## Homo sapiens UTY Histone demethylase UTY

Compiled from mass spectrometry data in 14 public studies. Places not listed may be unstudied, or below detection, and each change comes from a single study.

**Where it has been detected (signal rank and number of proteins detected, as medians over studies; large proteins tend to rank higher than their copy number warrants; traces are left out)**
- hCMEC/D3 cells: #710 of 3200 (1 study)
- U-87 MG cells: #1300 of 2500 (1 study)
- D283 Med cells: #3600 of 9600 (1 study)
- iPSC-derived cardiomyocytes: #4700 of 11000 (1 study)
- embryoid bodies: #4400 of 7200 (1 study)
- hESC-derived organoids: #4500 of 7200 (1 study)
- induced pluripotent stem cells: #4700 of 7200 (1 study)
- foreskin fibroblasts: #5100 of 7200 (1 study)
- RC-K8 cells: #5500 of 7800 (1 study)
- trophectoderm-like cells: #6000 of 8600 (1 study)

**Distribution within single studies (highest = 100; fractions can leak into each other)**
- 380 cells 100, COG-LL-402h cells 69, COG-LL-317 cells 65, MOLT-3 cells 64, down to LC4-1 cells 7

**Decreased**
- human induced pluripotent stem cells differentiated into keratinocytes in culture | day 17 of differentiation vs day 0 | 1.8× (n=5)
- human KOLF2.1J iPSCs differentiated into neurons in culture | day 10 of neuronal differentiation vs undifferentiated iPSCs | 1.6× (n=5)
- human KOLF2.1J iPSCs differentiated into neurons in culture | day 14 of neuronal differentiation vs undifferentiated iPSCs | 2.5× (n=5)
- human KOLF2.1J iPSCs differentiated into neurons in culture | day 21 of neuronal differentiation vs undifferentiated iPSCs | 2.6× (n=5)

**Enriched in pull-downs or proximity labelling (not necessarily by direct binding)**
- BioID proximity-labelled proteins from human T-REx HEK293 cells | Env BioID vs negative control | 11× (n=4)
- BioID proximity-labelled proteins from human T-REx HEK293 cells | NS2A BioID vs negative control | 18× (n=3)
- BioID proximity-labelled proteins from human T-REx HEK293 cells | NS2B BioID vs negative control | 6.2× (n=4)
- BioID proximity-labelled proteins from human T-REx HEK293 cells | NS4B BioID vs negative control | 12× (n=4)
- RIME chromatin pull-downs from human VCaP cells | AR pull-down vs normal rabbit serum control pull-down, both with DHT for 2 h | quantified only in AR DMSO DHT (n=3)

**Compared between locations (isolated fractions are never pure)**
- Homo sapiens CD4+ T cells | nucleus vs cytosol, resting cells | 6.9× higher (n=3)